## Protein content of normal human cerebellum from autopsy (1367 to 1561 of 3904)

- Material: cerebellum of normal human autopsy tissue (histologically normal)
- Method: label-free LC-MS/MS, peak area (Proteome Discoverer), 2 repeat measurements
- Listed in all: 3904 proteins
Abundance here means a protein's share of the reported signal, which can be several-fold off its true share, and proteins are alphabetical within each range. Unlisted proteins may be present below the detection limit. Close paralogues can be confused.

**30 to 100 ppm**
gene,protein name
AAK1,AP2-associated protein kinase 1
ABI2,Abl interactor 2
ACAA1,"3-ketoacyl-CoA thiolase, peroxisomal"
ACBD7,Acyl-CoA-binding domain-containing protein 7
ACTN2,Alpha-actinin-2
ACTN3,Alpha-actinin-3
ACYP1,Acylphosphatase-1
ADAMTSL1,ADAMTS-like protein 1
ADGRA3,Adhesion G protein-coupled receptor A3
AGT,Angiotensinogen
ANXA1,Annexin A1
AP3M2,AP-3 complex subunit mu-2
ATP1B3,Sodium/potassium-transporting ATPase subunit beta-3
ATP8A1,Phospholipid-transporting ATPase IA
BAG3,BAG family molecular chaperone regulator 3
BCAP31,B-cell receptor-associated protein 31
BCKDHB,"2-oxoisovalerate dehydrogenase subunit beta, mitochondrial"
BCLAF1,Bcl-2-associated transcription factor 1
BDH2,Dehydrogenase/reductase SDR family member 6
BUB3,Mitotic checkpoint protein BUB3
C11orf54,Ester hydrolase C11orf54
CAMKK2,Calcium/calmodulin-dependent protein kinase kinase 2
CARS1,"Cysteine--tRNA ligase, cytoplasmic"
CASK,Peripheral plasma membrane protein CASK
CCDC177,Coiled-coil domain-containing protein 177
CDK1,Cyclin-dependent kinase 1
CDK15,Cyclin-dependent kinase 15
CDK17,Cyclin-dependent kinase 17
CDK2,Cyclin-dependent kinase 2
CDK4,Cyclin-dependent kinase 4
CDK6,Cyclin-dependent kinase 6
CDK9,Cyclin-dependent kinase 9
CDS2,Phosphatidate cytidylyltransferase 2
CEP290,Centrosomal protein of 290 kDa
CHMP5,Charged multivesicular body protein 5
CISD2,CDGSH iron-sulfur domain-containing protein 2
CMBL,Carboxymethylenebutenolidase homolog
CNPY2,Protein canopy homolog 2
COPB2,Coatomer subunit beta'
CORO1A,Coronin-1A
CORO2B,Coronin-2B
COX7A1,"Cytochrome c oxidase subunit 7A1, mitochondrial"
CTTN,Src substrate cortactin
CUL5,Cullin-5
CYRIB,CYFIP-related Rac1 interactor B
DBT,"Lipoamide acyltransferase component of branched-chain alpha-keto acid dehydrogenase complex, mitochondrial"
DCPS,m7GpppX diphosphatase
DIP2A,Disco-interacting protein 2 homolog A
DIP2B,Disco-interacting protein 2 homolog B
DMXL2,DmX-like protein 2
DNA2,DNA replication ATP-dependent helicase/nuclease DNA2
DNAJA2,DnaJ homolog subfamily A member 2
DNAJB1,DnaJ homolog subfamily B member 1
DNAJB4,DnaJ homolog subfamily B member 4
DNAJC11,DnaJ homolog subfamily C member 11
DSTN,Destrin
DYNC1LI1,Cytoplasmic dynein 1 light intermediate chain 1
ELOC,Elongin-C
ENDOD1,Endonuclease domain-containing 1 protein
EPM2AIP1,EPM2A-interacting protein 1
EPS15L1,Epidermal growth factor receptor substrate 15-like 1
ESYT1,Extended synaptotagmin-1
EWSR1,RNA-binding protein EWS
FBLL1,RNA 2'-O-methyltransferase FBLL1
FBXO41,F-box only protein 41
FDXR,"NADPH:adrenodoxin oxidoreductase, mitochondrial"
FGFR3,Fibroblast growth factor receptor 3
FGFR4,Fibroblast growth factor receptor 4
FN3K,Fructosamine-3-kinase
FTO,Alpha-ketoglutarate-dependent dioxygenase FTO
GAS7,Growth arrest-specific protein 7
GGCT,Gamma-glutamylcyclotransferase
GIT1,ARF GTPase-activating protein GIT1
GIT2,ARF GTPase-activating protein GIT2
GPD1L,Glycerol-3-phosphate dehydrogenase 1-like protein
GPS1,COP9 signalosome complex subunit 1
GRIA2,Glutamate receptor 2
HEBP2,Heme-binding protein 2
HNRNPUL1,Heterogeneous nuclear ribonucleoprotein U-like protein 1
HUWE1,E3 ubiquitin-protein ligase HUWE1
IARS2,"Isoleucine--tRNA ligase, mitochondrial"
IGLON5,IgLON family member 5
IQSEC1,IQ motif and SEC7 domain-containing protein 1
ITSN2,Intersectin-2
KPNA1,Importin subunit alpha-5
KPNA6,Importin subunit alpha-7
KYAT3,Kynurenine--oxoglutarate transaminase 3
LAMTOR1,Ragulator complex protein LAMTOR1
LANCL2,LanC-like protein 2
LGALS3,Galectin-3
LGI1,Leucine-rich glioma-inactivated protein 1
LLGL1,Lethal(2) giant larvae protein homolog 1
LSM2,U6 snRNA-associated Sm-like protein LSm2
MAOA,Amine oxidase [flavin-containing] A
MAP6D1,MAP6 domain-containing protein 1
MAPK9,Mitogen-activated protein kinase 9
ME2,"NAD-dependent malic enzyme, mitochondrial"
ME3,"NADP-dependent malic enzyme, mitochondrial"
MMAB,Corrinoid adenosyltransferase MMAB
MMUT,"Methylmalonyl-CoA mutase, mitochondrial"
MPST,3-mercaptopyruvate sulfurtransferase
MT1H,Metallothionein-1H
MTCL3,Microtubule cross-linking factor 3
MYL9,Myosin regulatory light polypeptide 9
NADK2,"NAD kinase 2, mitochondrial"
NAGK,N-acetyl-D-glucosamine kinase
NAP1L1,Nucleosome assembly protein 1-like 1
NARS1,"Asparagine--tRNA ligase, cytoplasmic"
NCEH1,Neutral cholesterol ester hydrolase 1
NCKAP1,Nck-associated protein 1
NDUFA11,NADH dehydrogenase [ubiquinone] 1 alpha subcomplex subunit 11
NFIC,Nuclear factor 1 C-type
NFIX,Nuclear factor 1 X-type
NPTX1,Neuronal pentraxin-1
NRXN3,Neurexin-3
NUCKS1,Nuclear ubiquitous casein and cyclin-dependent kinase substrate 1
NUDT3,Diphosphoinositol polyphosphate phosphohydrolase 1
NUTF2,Nuclear transport factor 2
OSTF1,Osteoclast-stimulating factor 1
PAK2,Serine/threonine-protein kinase PAK 2
PAK3,Serine/threonine-protein kinase PAK 3
PCSK1N,ProSAAS
PDHA2,"Pyruvate dehydrogenase E1 component subunit alpha, testis-specific form, mitochondrial"
PDHX,"Pyruvate dehydrogenase protein X component, mitochondrial"
PGM2,Phosphopentomutase
PGRMC2,Membrane-associated progesterone receptor component 2
PHPT1,14 kDa phosphohistidine phosphatase
PITPNB,Phosphatidylinositol transfer protein beta isoform
PLBD1,Phospholipase B-like 1
PMP2,Myelin P2 protein
PPFIA3,Liprin-alpha-3
PPP2R2C,Serine/threonine-protein phosphatase 2A 55 kDa regulatory subunit B gamma isoform
PPP2R5E,Serine/threonine-protein phosphatase 2A 56 kDa regulatory subunit epsilon isoform
PRKAR2A,cAMP-dependent protein kinase type II-alpha regulatory subunit
PRKAR2B,cAMP-dependent protein kinase type II-beta regulatory subunit
PSMB6,Proteasome subunit beta type-6
PSMD3,26S proteasome non-ATPase regulatory subunit 3
PTPN11,Tyrosine-protein phosphatase non-receptor type 11
RAB22A,Ras-related protein Rab-22A
RAD23A,UV excision repair protein RAD23 homolog A
RAP2B,Ras-related protein Rap-2b
RBBP4,Histone-binding protein RBBP4
RBBP7,Histone-binding protein RBBP7
RBFOX1,RNA binding protein fox-1 homolog 1
RBX1,E3 ubiquitin-protein ligase RBX1
RDH11,Retinol dehydrogenase 11
RHOT1,Mitochondrial Rho GTPase 1
RO60,RNA-binding protein RO60
RPL11,Large ribosomal subunit protein uL5
RPL17,Large ribosomal subunit protein uL22
RPL27,Large ribosomal subunit protein eL27
RPL31,Large ribosomal subunit protein eL31
RPL32,Large ribosomal subunit protein eL32
RPN2,Dolichyl-diphosphooligosaccharide--protein glycosyltransferase subunit 2
RPS15A,Small ribosomal subunit protein uS8
RPS19,Small ribosomal subunit protein eS19
RPS2,Small ribosomal subunit protein uS5
RPS23,Small ribosomal subunit protein uS12
RPS6KA3,Ribosomal protein S6 kinase alpha-3
RPS6KA5,Ribosomal protein S6 kinase alpha-5
RPS7,Small ribosomal subunit protein eS7
SARS2,"Serine--tRNA ligase, mitochondrial"
SART3,"Spliceosome associated factor 3, U4/U6 recycling protein"
SBF1,Myotubularin-related protein 5
SEC23A,Protein transport protein Sec23A
SLC1A4,Neutral amino acid transporter A
SLC4A10,Sodium-driven chloride bicarbonate exchanger
SLC6A17,Sodium-dependent neutral amino acid transporter SLC6A17
SNRNP70,U1 small nuclear ribonucleoprotein 70 kDa
SNRPB,Small nuclear ribonucleoprotein-associated proteins B and B'
SNTA1,Alpha-1-syntrophin
SRC,Proto-oncogene tyrosine-protein kinase Src
SRGAP2,SLIT-ROBO Rho GTPase-activating protein 2
SSB,Lupus La protein
STRBP,Spermatid perinuclear RNA-binding protein
SUGT1,Protein SGT1 homolog
SV2B,Synaptic vesicle glycoprotein 2B
SYN3,Synapsin-3
TDRD9,ATP-dependent RNA helicase TDRD9
TECR,Very-long-chain enoyl-CoA reductase
TMED7,Transmembrane emp24 domain-containing protein 7
TMX4,Thioredoxin-related transmembrane protein 4
TNPO2,Transportin-2
TRIM28,Transcription intermediary factor 1-beta
TSN,Translin
TWF2,Twinfilin-2
UGP2,UTP--glucose-1-phosphate uridylyltransferase
UPF1,Regulator of nonsense transcripts 1
USP14,Ubiquitin carboxyl-terminal hydrolase 14
USP46,Ubiquitin carboxyl-terminal hydrolase 46
VPS45,Vacuolar protein sorting-associated protein 45
WDR47,WD repeat-containing protein 47
WDR7,WD repeat-containing protein 7
YARS1,"Tyrosine--tRNA ligase, cytoplasmic"
YTHDC2,3'-5' RNA helicase YTHDC2